EEIG2 (EEIG family member 2), Homo sapiens

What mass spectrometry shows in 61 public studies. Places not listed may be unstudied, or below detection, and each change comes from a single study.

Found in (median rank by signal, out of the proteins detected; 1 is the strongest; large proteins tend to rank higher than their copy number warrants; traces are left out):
- MCF-7 cells — #4100 of 7800 (8 studies, middle half 3700 to 4700)
- 22Rv1 cells — #3300 of 5100 (1 study)
- iPSC-derived microglia — #3900 of 6500 (1 study)
- induced neurons — #4300 of 7600 (3 studies, 3800 to 6700)
- THP-1 cells — #3900 of 6300 (2 studies, 3400 to 4500)
- KM12L4a cells — #3900 of 5600 (1 study)
- KBM-7 cells — #4500 of 7500 (1 study)
- mammary xenograft tumor (Homo sapiens with Mus musculus) — #4700 of 8100 (1 study)
- SK-MEL-2 cells — #4700 of 8000 (1 study)
- K562 cells — #4600 of 7700 (5 studies, 3700 to 5100)
- Jurkat cells — #4700 of 7700 (1 study)
- induced pluripotent stem cells — #5000 of 8700 (2 studies, 3700 to 6400)
- KM12 cells — #4600 of 6700 (1 study)
- SH-SY5Y cells — #4700 of 7000 (1 study)
- A549 cells — #4900 of 7600 (2 studies, 4700 to 5100)
- prefrontal cortex — #5400 of 8500 (1 study)
- SK-MEL-28 cells — #6400 of 11000 (1 study)
- PSN1 cells — #5900 of 8900 (1 study)
- iPSC-derived macrophages — #6000 of 9100 (1 study)
- embryoid bodies — #6400 of 9500 (1 study)

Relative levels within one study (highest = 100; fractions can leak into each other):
- LCC2 cells 100, MCF7 cells 72, HCC70 cells 30, SK-BR-3 cells 25, down to HCC1187 cells 15
- MCF7 cells 100, HCC1419 cells 35, CAL-51 cells 35, HCC1143 cells 30, down to BT-20 cells 18
- HCC2157 cells 100, MDA-MB-231 cells 70, HCC1599 cells 62, MDA-MB-468 cells 61, down to SUM185PE cells 38
- Kasumi-10 cells 100, BE-13 cells 86, TALL-104 cells 84, PEER cells 73, down to MN-60 cells 17
- K562 cells 100, MOLM-16 cells 54, NOMO-1 cells 40

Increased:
- TGS1 knockdown vs control shRNA, in human acute myeloid leukaemia cells: 1.5x (n=3)
- embryoid body differentiation vs undifferentiated stem cells, in embryoid bodies differentiated from human HS980 embryonic stem cells vs human HS980 embryonic stem cells: 1.6x (n=3)
- MLN4924 vs DMSO in complete medium, in human HEK293T cells: 2.2x (n=4)
- MLN4924 vs DMSO in cysteine-free medium, in human HEK293T cells: 1.6x (n=4)
- day 2 vs day 0 of neuronal differentiation, in H9 human embryonic stem cells differentiating into induced neurons by NGN2 induction: 1.3x (n=2)
- day 6 vs day 0 of neuronal differentiation, in H9 human embryonic stem cells differentiating into induced neurons by NGN2 induction: 2.1x (n=2)
- day 8 vs day 0 of neuronal differentiation, in H9 human embryonic stem cells differentiating into induced neurons by NGN2 induction: 2.9x (n=2)
- day 10 vs day 0 of neuronal differentiation, in H9 human embryonic stem cells differentiating into induced neurons by NGN2 induction: 2.9x (n=2)
- day 12 vs day 0 of neuronal differentiation, in H9 human embryonic stem cells differentiating into induced neurons by NGN2 induction: 2.2x (n=2)
- day 7 of neuronal induction vs undifferentiated iPSCs, in human iPSC-derived cells carrying doxycycline-inducible NGN2, cultured feeder-free: 2.2x (n=3)
- day 14 of neuronal induction vs undifferentiated iPSCs, in human iPSC-derived cells carrying doxycycline-inducible NGN2, cultured feeder-free: 1.9x (n=3)
- day 7 of neuronal differentiation vs undifferentiated iPSCs, in human KOLF2.1J iPSCs differentiated into neurons in culture: 5.7x (n=5)
- day 10 of neuronal differentiation vs undifferentiated iPSCs, in human KOLF2.1J iPSCs differentiated into neurons in culture: 3.7x (n=5)
- day 14 of neuronal differentiation vs undifferentiated iPSCs, in human KOLF2.1J iPSCs differentiated into neurons in culture: 1.7x (n=5)
- day 21 of neuronal differentiation vs undifferentiated iPSCs, in human KOLF2.1J iPSCs differentiated into neurons in culture: 2.1x (n=5)
- day 28 of neuronal differentiation vs undifferentiated iPSCs, in human KOLF2.1J iPSCs differentiated into neurons in culture: 2.1x (n=5)
- day 5 vs day 3 of doxycycline-induced NGN3 differentiation, in human NGN3-inducible iPSC-derived neurons (NGN3m line) differentiated in culture: quantified only in Day 5 (n=3)
- imatinib vs untreated in K562, in human K562 chronic myeloid leukemia cells and their imatinib-resistant derivative ImR: 1.4x (n=4)
- LIN28A overexpression vs empty vector, in human K562 cells stably transduced with a lentiviral vector: 1.4x (n=3)
- large cell neuroendocrine carcinoma vs adenocarcinoma, in early-stage non-small cell lung cancer tumours: 1.6x (n=10)
- long-term estrogen-deprived (LTED) cells in their own estrogen-free medium vs parental cells in normal medium, in human MCF7 breast cancer cells: 2.4x (n=3)
- long-term estrogen deprivation vs parental regular medium, in human MCF7 breast cancer cells: 2.6x (n=3)
- doxycycline-induced CDS2 knockout vs DMSO vehicle, in human MP41 uveal melanoma cells expressing Cas9 with a doxycycline-inducible CDS2 sgRNA: 1.3x (n=3)
- CTCF degradation by IAA (24 h) vs untreated, in human SEM B-cell acute lymphoblastic leukemia cells carrying an auxin-inducible degron on CTCF: 1.3x (n=3)
- CTCF degradation by IAA (48 h) vs untreated, in human SEM B-cell acute lymphoblastic leukemia cells carrying an auxin-inducible degron on CTCF: 1.5x (n=3)
- CDS2 knockout vs control sgRNA, in human SK-MEL-2 melanoma cells: 1.9x (n=4)
- Sertoli cell only syndrome vs obstructive azoospermia with normal spermatogenesis, in formalin-fixed paraffin-embedded testis biopsies from men with azoospermia: 7.6x (n=9)

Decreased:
- ancestral SARS-CoV-2 (7 days) vs UV-inactivated ancestral virus, in human Calu-3 lung adenocarcinoma cells: 1.3x (n=3)
- ancestral SARS-CoV-2 (7 days) vs not infected, in human Calu-3 lung adenocarcinoma cells: 1.4x (n=3)
- alpha variant SARS-CoV-2 (7 days) vs not infected, in human Calu-3 lung adenocarcinoma cells: 1.6x (n=3)
- covalent PIN1 inhibitor CL41 vs DMSO, in cultured human cells: 1.5x (n=2)
- TM9SF2 knockdown vs non-targeting shRNA control, in human H460 lung cancer cells: 1.6x (n=3)
- ATG12 knockout vs wild type, in day-12 induced neurons derived from human H9 embryonic stem cells: 1.6x (n=3)
- erdafitinib-resistant vs parental, in human JMSU1 bladder cancer cells: 1.7x (n=3)
- chronic BRAF-inhibitor resistant vs parental, both DMSO-treated, in human K029A melanoma cells: 2.3x (n=3)
- long-term estrogen-deprived (LTED) vs parental, both serum-starved and unstimulated, in human MCF7 breast cancer cells: 1.8x (n=3)
- tamoxifen-resistant (TAMR) vs parental, both serum-starved and unstimulated, in human MCF7 breast cancer cells: 5.8x (n=3)
- tamoxifen-resistant (TAMR) cells with 4-hydroxytamoxifen vs parental cells in normal medium, in human MCF7 breast cancer cells: 5.1x (n=3)
- differentiation for 10 days vs undifferentiated, wild type, in human SH-SY5Y neuroblastoma cells: 1.8x (n=3)
- 40 nM bis-HTE-dd-cGAMP for 18 h vs untreated, in human THP-1 monocytic cells: 1.6x (n=4)

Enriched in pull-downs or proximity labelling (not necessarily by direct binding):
- modified AMANZI A RNA pull-down vs sense control RNA pull-down, in RNA pull-downs from nuclear extract of human cultured cells: 2.9x (n=3)
- unmodified AMANZI A RNA pull-down vs sense control RNA pull-down, in RNA pull-downs from nuclear extract of human cultured cells: 3.3x (n=3)
- AMANZI G RNA pull-down vs sense control RNA pull-down, in RNA pull-downs from nuclear extract of human cultured cells: 2.5x (n=3)

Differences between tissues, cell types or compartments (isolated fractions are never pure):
- nucleus vs cytosol, resting cells, in Homo sapiens CD4+ T cells: 2.7x higher (n=3)

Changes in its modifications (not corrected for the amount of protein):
- S193 phosphorylation (Q5T8I3): 10% serum (10 min) vs untreated, in human cardiac myocytes (HCM) in culture: 3.3x lower (n=4)
- S193 phosphorylation (Q5T8I3): 10% serum (10 min) vs untreated, in human HaCaT cells: 3.6x lower (n=4)
- S193 phosphorylation (Q5T8I3): 10% serum (10 min) vs untreated, in human ML-1 cells: 2.4x lower (n=4)
- S208 phosphorylation (Q5T8I3): PIM3 overexpression vs control, in human liver cancer cells: 1.8x higher (n=3)
- S228 phosphorylation (Q5T8I3): Salmonella infection (30 min) vs uninfected, in human HCT116 cells: 1.5x higher (n=3)
- S228 phosphorylation (Q5T8I3): brigatinib (2.5 µM, 24 h) vs untreated, in human OVCAR-8 ovarian cancer cells: 2.3x lower (n=3)
- S228 phosphorylation (Q5T8I3): kinase-dead DYRK1A(K188R)-SFB vs wild-type DYRK1A-SFB overexpression, in human RPE-1 retinal pigment epithelial cells: 1.8x higher (n=4)
- S288 phosphorylation (Q5T8I3): 10% serum (10 min) vs untreated, in human HaCaT cells: 2.6x higher (n=4)
- S288 phosphorylation (Q5T8I3): cisplatin for 24 h vs untreated, V5-CT45 cells, in human OVCAR5 ovarian cancer cells: 2.2x lower (n=4)
- S350 phosphorylation (Q5T8I3): 10% serum (10 min) vs untreated, in human cardiac myocytes (HCM) in culture: 12x higher (n=4)
- S350 phosphorylation (Q5T8I3): 10% serum (10 min) vs untreated, in human HaCaT cells: 25x lower (n=4)
- T268 phosphorylation (Q5T8I3): 10% serum (10 min) vs untreated, in human cardiac myocytes (HCM) in culture: 53x higher (n=4)